wdr-4 tRNA (guanine-N(7)-)-methyltransferase non-catalytic subunit, Caenorhabditis elegans

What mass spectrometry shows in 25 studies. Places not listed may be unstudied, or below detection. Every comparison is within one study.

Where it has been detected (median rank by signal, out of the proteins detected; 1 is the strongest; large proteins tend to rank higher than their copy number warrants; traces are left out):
embryo — no. 340 of 1900 (1 study)
young adult — no. 990 of 4900 (3 studies, 280 to 2200)
whole animal — no. 970 of 4700 (4 studies, 830 to 1200)
whole organism — no. 1100 of 4500 (5 studies, 280 to 1400)
L4 larva — no. 1300 of 6000 (1 study)
whole body — no. 1300 of 5100 (7 studies, 730 to 2600)
adult worm — no. 870 of 2100 (1 study)
gonad — no. 1200 of 2500 (1 study)
intestine — no. 1200 of 2100 (1 study)
larva — no. 1700 of 3300 (1 study)
dauer larva — no. 2000 of 3100 (1 study)

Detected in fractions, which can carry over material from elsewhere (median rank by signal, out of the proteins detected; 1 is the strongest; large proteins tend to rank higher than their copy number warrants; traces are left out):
whole animal, insoluble fraction — no. 1100 of 3900 (1 study)

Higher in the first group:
insoluble fraction of lysate from non-synchronized hsp-17 deletion Caenorhabditis elegans heated at 37 °C | added Sip1 vs no added chaperone | 1.7× (n=4)
whole 4-day-old adult Caenorhabditis elegans EG1285 unc-47p::GFP GABAergic reporter worms | 200 µg/mL silica nanoparticles vs water mock control | 1.6× (n=6)

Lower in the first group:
insoluble fraction of lysate from non-synchronized hsp-17 deletion Caenorhabditis elegans heated at 37 °C | added Hsp16.2 vs no added chaperone | 3.1× (n=4)
whole adult C. elegans worms | daf-2(e1370) vs wild type, both at day 15 of adulthood | 2.5× (n=4)

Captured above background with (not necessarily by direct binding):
GFP-Trap pull-downs from Caenorhabditis elegans | GCN-1 pull-down vs N2 control | 2.2× (n=3)

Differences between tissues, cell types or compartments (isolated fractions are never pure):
Caenorhabditis elegans | gonad vs intestine, tissue pooled from five worms | 4.5× higher (n=4)